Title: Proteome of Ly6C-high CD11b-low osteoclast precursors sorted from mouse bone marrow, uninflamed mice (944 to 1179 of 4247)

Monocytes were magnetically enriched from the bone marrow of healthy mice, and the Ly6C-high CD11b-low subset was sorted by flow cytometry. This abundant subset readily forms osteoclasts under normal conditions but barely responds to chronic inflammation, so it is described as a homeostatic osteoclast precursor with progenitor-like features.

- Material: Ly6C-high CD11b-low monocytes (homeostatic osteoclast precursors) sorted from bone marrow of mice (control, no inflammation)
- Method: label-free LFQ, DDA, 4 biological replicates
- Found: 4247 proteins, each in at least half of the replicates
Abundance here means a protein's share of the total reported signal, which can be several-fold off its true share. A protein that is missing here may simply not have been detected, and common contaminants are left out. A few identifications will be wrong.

rank	gene	protein id	name	abundance (%)
944	Dnajc7	Q9QYI3	DnaJ homolog subfamily C member 7	0.015
945	Hsd17b10	O08756	3-hydroxyacyl-CoA dehydrogenase type-2	0.015
946	Ecpas	Q6PDI5	Proteasome adapter and scaffold protein ECM29	0.015
947	Abracl	Q4KML4	Costars family protein ABRACL	0.015
948	Cbfb	Q08024	Core-binding factor subunit beta	0.015
949	Eif2a	Q8BJW6	Eukaryotic translation initiation factor 2A	0.015
950	Dut	Q9CQ43	Deoxyuridine 5'-triphosphate nucleotidohydrolase	0.015
951	Naga	Q9QWR8	Alpha-N-acetylgalactosaminidase	0.015
952	Srsf6	Q3TWW8	Serine/arginine-rich splicing factor 6	0.015
953	Wars1	P32921	Tryptophan--tRNA ligase, cytoplasmic	0.015
954	Nsf	P46460	Vesicle-fusing ATPase	0.015
955	Prpf40a	Q9R1C7	Pre-mRNA-processing factor 40 homolog A	0.015
956	Cstb	Q62426	Cystatin-B	0.015
957	Ubtf	P25976	Nucleolar transcription factor 1	0.015
958	Hsd17b11	Q9EQ06	Estradiol 17-beta-dehydrogenase 11	0.015
959	Anxa11	P97384	Annexin A11	0.015
960	Sucla2	Q9Z2I9	Succinate--CoA ligase [ADP-forming] subunit beta, mitochondrial	0.015
961	Alox5ap	P30355	Arachidonate 5-lipoxygenase-activating protein	0.015
962	Ncapg	E9PWG6	Non-SMC condensin I complex, subunit G	0.015
963	Mtpn	P62774	Myotrophin	0.015
964	Nars1	Q8BP47	Asparagine--tRNA ligase, cytoplasmic	0.015
965	Niban2	Q8R1F1	Protein Niban 2	0.015
966	Ankrd44	B2RXR6	Serine/threonine-protein phosphatase 6 regulatory ankyrin repeat subunit B	0.015
967	B4galnt1	Q09200	Beta-1,4 N-acetylgalactosaminyltransferase 1	0.015
968	Psmd13	Q9WVJ2	26S proteasome non-ATPase regulatory subunit 13	0.015
969	Mtdh	Q80WJ7	Protein LYRIC	0.015
970	Irf8	P23611	Interferon regulatory factor 8	0.015
971	Mydgf	Q9CPT4	Myeloid-derived growth factor	0.015
972	Arhgap26	Q6ZQ82	Rho GTPase-activating protein 26	0.015
973	Sp100	O35892	Nuclear autoantigen Sp-100	0.015
974	Rad21	Q61550	Double-strand-break repair protein rad21 homolog	0.015
975	Rab6a/Rab6b	P35279	Ras-related protein Rab-6A	0.015
976	Psmb7	P70195	Proteasome subunit beta type-7	0.015
977	Ndufa4	Q62425	Cytochrome c oxidase subunit NDUFA4	0.015
978	B2m	P01887	Beta-2-microglobulin	0.015
979	Crlf3	Q9Z2L7	Cytokine receptor-like factor 3	0.015
980	Parp14	Q2EMV9	Protein mono-ADP-ribosyltransferase PARP14	0.015
981	Dctn2	Q99KJ8	Dynactin subunit 2	0.015
982	Pdap1	Q3UHX2	28 kDa heat- and acid-stable phosphoprotein	0.015
983	Add1	Q9QYC0	Alpha-adducin	0.015
984	Mapk3	Q63844	Mitogen-activated protein kinase 3	0.015
985	Aifm1	Q9Z0X1	Apoptosis-inducing factor 1, mitochondrial	0.015
986	Chordc1	Q9D1P4	Cysteine and histidine-rich domain-containing protein 1	0.015
987	Rab2a	P53994	Ras-related protein Rab-2A	0.015
988	Dnajb11	Q99KV1	DnaJ homolog subfamily B member 11	0.015
989	Vamp8	O70404	Vesicle-associated membrane protein 8	0.015
990	Impa1	O55023	Inositol monophosphatase 1	0.015
991	Nup50	Q9JIH2	Nuclear pore complex protein Nup50	0.014
992	Ercc6l	Q8BHK9	DNA excision repair protein ERCC-6-like	0.014
993	Hba	P01942	Hemoglobin subunit alpha	0.014
994	Tnpo1	Q8BFY9	Transportin-1	0.014
995	Ctsc	P97821	Dipeptidyl peptidase 1	0.014
996	Cd48	P18181	CD48 antigen	0.014
997	Lonp1	Q8CGK3	Lon protease homolog, mitochondrial	0.014
998	Dctn1	O08788	Dynactin subunit 1	0.014
999	Il16	O54824	Pro-interleukin-16	0.014
1000	Rab27a	Q9ERI2	Ras-related protein Rab-27A	0.014
1001	Nckap1l	Q8K1X4	Nck-associated protein 1-like	0.014
1002	Acads	Q07417	Short-chain specific acyl-CoA dehydrogenase, mitochondrial	0.014
1003	Pdhb	Q9D051	Pyruvate dehydrogenase E1 component subunit beta, mitochondrial	0.014
1004	Usp7	Q6A4J8	Ubiquitin carboxyl-terminal hydrolase 7	0.014
1005	Psip1	Q99JF8	PC4 and SFRS1-interacting protein	0.014
1006	Pdha1	P35486	Pyruvate dehydrogenase E1 component subunit alpha, somatic form, mitochondrial	0.014
1007	Uqcrq	Q9CQ69	Cytochrome b-c1 complex subunit 8	0.014
1008	Eif5b	Q05D44	Eukaryotic translation initiation factor 5B	0.014
1009	Kpna6	O35345	Importin subunit alpha-7	0.014
1010	U2af1	Q9D883	Splicing factor U2AF 35 kDa subunit	0.014
1011	Pacsin2	Q9WVE8	Protein kinase C and casein kinase substrate in neurons protein 2	0.014
1012	Ctsa	P16675	Lysosomal protective protein	0.014
1013	Nup205	A0A0J9YUD5	Nucleoporin 205	0.014
1014	Smarcc2	Q6PDG5	SWI/SNF complex subunit SMARCC2	0.014
1015	Psmd4	O35226	26S proteasome non-ATPase regulatory subunit 4	0.014
1016	Ifi30	Q9ESY9	Gamma-interferon-inducible lysosomal thiol reductase	0.014
1017	Hnrnpr	Q8VHM5	Heterogeneous nuclear ribonucleoprotein Q	0.014
1018	Ap1b1	O35643	AP-1 complex subunit beta-1	0.014
1019	Niban1	Q3UW53	Protein Niban 1	0.014
1020	Ap3b1	Q9Z1T1	AP-3 complex subunit beta-1	0.014
1021	Lman1	Q9D0F3	Protein ERGIC-53	0.014
1022	Snrpe	P62305	Small nuclear ribonucleoprotein E	0.014
1023	Smu1	Q3UKJ7	WD40 repeat-containing protein SMU1	0.014
1024	Snrpg	P62309	Small nuclear ribonucleoprotein G	0.014
1025	Atl3	Q91YH5	Atlastin-3	0.014
1026	Sting1	Q3TBT3	Stimulator of interferon genes protein	0.014
1027	Ipo7	Q9EPL8	Importin-7	0.014
1028	Nup155	Q99P88	Nuclear pore complex protein Nup155	0.014
1029	Nudt21	Q9CQF3	Cleavage and polyadenylation specificity factor subunit 5	0.014
1030	Stt3a	P46978	Dolichyl-diphosphooligosaccharide--protein glycosyltransferase subunit STT3A	0.014
1031	Uap1l1	Q3TW96	UDP-N-acetylhexosamine pyrophosphorylase-like protein 1	0.014
1032	Sar1b	Q9CQC9	Small COPII coat GTPase SAR1B	0.014
1033	Fes	P16879	Tyrosine-protein kinase Fes/Fps	0.014
1034	Tars1	Q9D0R2	Threonine--tRNA ligase 1, cytoplasmic	0.014
1035	Tcirg1	Q9JHF5	V-type proton ATPase subunit a	0.014
1036	Agps	Q8C0I1	Alkyldihydroxyacetonephosphate synthase, peroxisomal	0.014
1037	Ugp2	Q91ZJ5	UTP--glucose-1-phosphate uridylyltransferase	0.014
1038	Sdf2l1	Q9ESP1	Stromal cell-derived factor 2-like protein 1	0.013
1039	Rpa2	Q62193	Replication protein A 32 kDa subunit	0.013
1040	Add3	Q9QYB5	Gamma-adducin	0.013
1041	Snrpa1	P57784	U2 small nuclear ribonucleoprotein A'	0.013
1042	Pspc1	Q8R326	Paraspeckle component 1	0.013
1043	Atp6v1h	Q8BVE3	V-type proton ATPase subunit H	0.013
1044	Sec22b	O08547	Vesicle-trafficking protein SEC22b	0.013
1045	Npm3	Q9CPP0	Nucleoplasmin-3	0.013
1046	Ifi47	Q61635	GTP-binding protein	0.013
1047	Gm2a	Q60648	Ganglioside GM2 activator	0.013
1048	Psmb6	Q60692	Proteasome subunit beta type-6	0.013
1049	Txnrd1	Q9JMH6	Thioredoxin reductase 1, cytoplasmic	0.013
1050	Apbb1ip	Q8R5A3	Amyloid beta A4 precursor protein-binding family B member 1-interacting protein	0.013
1051	Was	P70315	Actin nucleation-promoting factor WAS	0.013
1052	Marcks	P26645	Myristoylated alanine-rich C-kinase substrate	0.013
1053	RTRAF	Q9CQE8	RNA transcription, translation and transport factor protein	0.013
1054	Arf5	P84084	ADP-ribosylation factor 5	0.013
1055	Cbx5	Q61686	Chromobox protein homolog 5	0.013
1056	Cdv3	Q4VAA2	Protein CDV3	0.013
1057	Eif1/Eif1b	P48024	Eukaryotic translation initiation factor 1	0.013
1058	Dynll1	P63168	Dynein light chain 1, cytoplasmic	0.013
1059	Psmd8	Q9CX56	26S proteasome non-ATPase regulatory subunit 8	0.013
1060	Rpl37a	P61514	Large ribosomal subunit protein eL43	0.013
1061	Rfc5	Q9D0F6	Replication factor C subunit 5	0.013
1062	Mat2a	Q3THS6	S-adenosylmethionine synthase isoform type-2	0.013
1063	Tmed9	Q99KF1	Transmembrane emp24 domain-containing protein 9	0.013
1064	Ppa1	Q9D819	Inorganic pyrophosphatase	0.013
1065	Msh6	P54276	DNA mismatch repair protein Msh6	0.013
1066	Letm1	Q9Z2I0	Mitochondrial proton/calcium exchanger protein	0.013
1067	Zc3hav1	Q3UPF5	Zinc finger CCCH-type antiviral protein 1	0.013
1068	Nmral1	Q8K2T1	NmrA-like family domain-containing protein 1	0.013
1069	Etf1	Q8BWY3	Eukaryotic peptide chain release factor subunit 1	0.013
1070	Pdlim5	Q8CI51	PDZ and LIM domain protein 5	0.013
1071	Cnot1	Q6ZQ08	CCR4-NOT transcription complex subunit 1	0.013
1072	Ctcf	Q61164	Transcriptional repressor CTCF	0.013
1073	Snw1	Q9CSN1	SNW domain-containing protein 1	0.013
1074	Poldip3	Q8BG81	Polymerase delta-interacting protein 3	0.013
1075	Uso1	Q9Z1Z0	General vesicular transport factor p115	0.013
1076	Gpd2	Q64521	Glycerol-3-phosphate dehydrogenase, mitochondrial	0.013
1077	Xpnpep1	Q6P1B1	Xaa-Pro aminopeptidase 1	0.013
1078	Mtarc2	Q922Q1	Mitochondrial amidoxime reducing component 2	0.012
1079	Ap1m1	P35585	AP-1 complex subunit mu-1	0.012
1080	Srp54	P14576	Signal recognition particle subunit SRP54	0.012
1081	Slc25a13	Q9QXX4	Electrogenic aspartate/glutamate antiporter SLC25A13, mitochondrial	0.012
1082	Rpl39	P62892	Large ribosomal subunit protein eL39	0.012
1083	Mpp1	P70290	55 kDa erythrocyte membrane protein	0.012
1084	Hadh	Q61425	Hydroxyacyl-coenzyme A dehydrogenase, mitochondrial	0.012
1085	Prdx3	P20108	Thioredoxin-dependent peroxide reductase, mitochondrial	0.012
1086	Ik	Q9Z1M8	Protein Red	0.012
1087	Yars1	Q91WQ3	Tyrosine--tRNA ligase, cytoplasmic	0.012
1088	Por	P37040	NADPH--cytochrome P450 reductase	0.012
1089	Ccar1	Q8CH18	Cell division cycle and apoptosis regulator protein 1	0.012
1090	Cpsf6	Q6NVF9	Cleavage and polyadenylation specificity factor subunit 6	0.012
1091	Copz1	P61924	Coatomer subunit zeta-1	0.012
1092	Ppil1	Q9D0W5	Peptidyl-prolyl cis-trans isomerase-like 1	0.012
1093	Abcf1	Q6P542	ATP-binding cassette sub-family F member 1	0.012
1094	Tnfaip8	Q921Z5	Tumor necrosis factor alpha-induced protein 8	0.012
1095	Pcnp	Q6P8I4	PEST proteolytic signal-containing nuclear protein	0.012
1096	Fkbp3	Q62446	Peptidyl-prolyl cis-trans isomerase FKBP3	0.012
1097	Smarcd2	Q99JR8	SWI/SNF-related matrix-associated actin-dependent regulator of chromatin subfamily D member 2	0.012
1098	Pgls	Q9CQ60	6-phosphogluconolactonase	0.012
1099	Lypla2	Q9WTL7	Acyl-protein thioesterase 2	0.012
1100	Edf1	Q9JMG1	Endothelial differentiation-related factor 1	0.012
1101	Map1s	Q8C052	Microtubule-associated protein 1S	0.012
1102	Hbb-b1	P02088	Hemoglobin subunit beta-1	0.012
1103	Hm13	Q9D8V0	Signal peptide peptidase	0.012
1104	Nsfl1c	Q9CZ44	NSFL1 cofactor p47	0.012
1105	Cherp	Q8CGZ0	Calcium homeostasis endoplasmic reticulum protein	0.012
1106	Mtrex	Q9CZU3	Exosome RNA helicase MTR4	0.012
1107	Ube2v1	Q9CZY3	Ubiquitin-conjugating enzyme E2 variant 1	0.012
1108	Dnm1l	Q8K1M6	Dynamin-1-like protein	0.012
1109	Rab10	P61027	Ras-related protein Rab-10	0.012
1110	Dnajb1	Q9QYJ3	DnaJ homolog subfamily B member 1	0.012
1111	Ewsr1	Q61545	RNA-binding protein EWS	0.012
1112	Dnajc13	D4AFX7	DnaJ heat shock protein family (Hsp40) member C13	0.012
1113	Hspa14	Q99M31	Heat shock 70 kDa protein 14	0.012
1114	Sympk	Q80X82	Symplekin	0.012
1115	Rab8b	P61028	Ras-related protein Rab-8B	0.012
1116	Tomm70	Q9CZW5	Mitochondrial import receptor subunit TOM70	0.012
1117	Ctsh	P49935	Pro-cathepsin H	0.012
1118	Plaa	P27612	Phospholipase A-2-activating protein	0.012
1119	Gatm	Q9D964	Glycine amidinotransferase, mitochondrial	0.012
1120	Ahcyl1	Q80SW1	S-adenosylhomocysteine hydrolase-like protein 1	0.012
1121	Csk	P41241	Tyrosine-protein kinase CSK	0.012
1122	Apmap	Q9D7N9	Adipocyte plasma membrane-associated protein	0.012
1123	Stat5a	P42230	Signal transducer and activator of transcription 5A	0.012
1124	Prkacb	P68181	cAMP-dependent protein kinase catalytic subunit beta	0.012
1125	Pdxk	Q8K183	Pyridoxal kinase	0.012
1126	Vps29	Q9QZ88	Vacuolar protein sorting-associated protein 29	0.012
1127	Isyna1	Q9JHU9	Inositol-3-phosphate synthase 1	0.012
1128	Ripk3	Q9QZL0	Receptor-interacting serine/threonine-protein kinase 3	0.012
1129	Nmt1	O70310	Glycylpeptide N-tetradecanoyltransferase 1	0.012
1130	Hars1	Q61035	Histidine--tRNA ligase, cytoplasmic	0.012
1131	Vps13c	Q8BX70	Intermembrane lipid transfer protein VPS13C	0.012
1132	Pld1	Q9Z280	Phospholipase D1	0.012
1133	Slc25a11	Q9CR62	Mitochondrial 2-oxoglutarate/malate carrier protein	0.012
1134	Rtn4	Q99P72	Reticulon-4	0.012
1135	Apobr	Q8VBT6	Apolipoprotein B receptor	0.011
1136	Ggh	Q9Z0L8	Gamma-glutamyl hydrolase	0.011
1137	Gatad2b	Q8VHR5	Transcriptional repressor p66-beta	0.011
1138	Mapre2	Q8R001	Microtubule-associated protein RP/EB family member 2	0.011
1139	Macf1	Q9QXZ0	Microtubule-actin cross-linking factor 1, isoforms 1/2/3/4	0.011
1140	Arl8b	Q9CQW2	ADP-ribosylation factor-like protein 8B	0.011
1141	Eif4e	P63073	Eukaryotic translation initiation factor 4E	0.011
1142	Lap3	Q9CPY7	Cytosol aminopeptidase	0.011
1143	Capn1	O35350	Calpain-1 catalytic subunit	0.011
1144	Tmsb10	Q6ZWY8	Thymosin beta-10	0.011
1145	Mvp	Q9EQK5	Major vault protein	0.011
1146	Atp1b3	P97370	Sodium/potassium-transporting ATPase subunit beta-3	0.011
1147	Cnpy3	Q9DAU1	Protein canopy homolog 3	0.011
1148	G3bp2	P97379	Ras GTPase-activating protein-binding protein 2	0.011
1149	Bag6	Q9Z1R2	Large proline-rich protein BAG6	0.011
1150	Ddx20	Q9JJY4	Probable ATP-dependent RNA helicase DDX20	0.011
1151	Hdac2	P70288	Histone deacetylase 2	0.011
1152	Eml4	Q3UMY5	Echinoderm microtubule-associated protein-like 4	0.011
1153	Psmd5	Q8BJY1	26S proteasome non-ATPase regulatory subunit 5	0.011
1154	Elob	P62869	Elongin-B	0.011
1155	Clta	O08585	Clathrin light chain A	0.011
1156	Lrrc47	Q505F5	Leucine-rich repeat-containing protein 47	0.011
1157	Snrpc	Q62241	U1 small nuclear ribonucleoprotein C	0.011
1158	Ero1a	Q8R180	ERO1-like protein alpha	0.011
1159	Chtop	Q9CY57	Chromatin target of PRMT1 protein	0.011
1160	Baz1a	O88379	Bromodomain adjacent to zinc finger domain protein 1A	0.011
1161	Ccar2	Q8VDP4	Cell cycle and apoptosis regulator protein 2	0.011
1162	Ilf2	Q9CXY6	Interleukin enhancer-binding factor 2	0.011
1163	Cpt1a	P97742	Carnitine O-palmitoyltransferase 1, liver isoform	0.011
1164	Sgpl1	Q8R0X7	Sphingosine-1-phosphate lyase 1	0.011
1165	Sap18	O55128	Histone deacetylase complex subunit SAP18	0.011
1166	Tbc1d15	Q9CXF4	TBC1 domain family member 15	0.011
1167	Sema4a	Q62178	Semaphorin-4A	0.011
1168	Elmo2	Q8BHL5	Engulfment and cell motility protein 2	0.011
1169	Cpne3	Q8BT60	Copine-3	0.011
1170	Cpne1	Q8C166	Copine-1	0.011
1171	Msra	Q9D6Y7	Mitochondrial peptide methionine sulfoxide reductase	0.011
1172	Tma7	Q8K003	Translation machinery-associated protein 7	0.011
1173	Qki	Q9QYS9	KH domain-containing RNA-binding protein QKI	0.011
1174	Tap1	P21958	Antigen peptide transporter 1	0.011
1175	Arap1	Q4LDD4	Arf-GAP with Rho-GAP domain, ANK repeat and PH domain-containing protein 1	0.011
1176	Slc25a24	Q8BMD8	Mitochondrial adenyl nucleotide antiporter SLC25A24	0.011
1177	Birc6	O88738	Dual E2 ubiquitin-conjugating enzyme/E3 ubiquitin-protein ligase BIRC6	0.011
1178	Pcmt1	P23506	Protein-L-isoaspartate(D-aspartate) O-methyltransferase	0.011
1179	Rfc2	Q9WUK4	Replication factor C subunit 2	0.011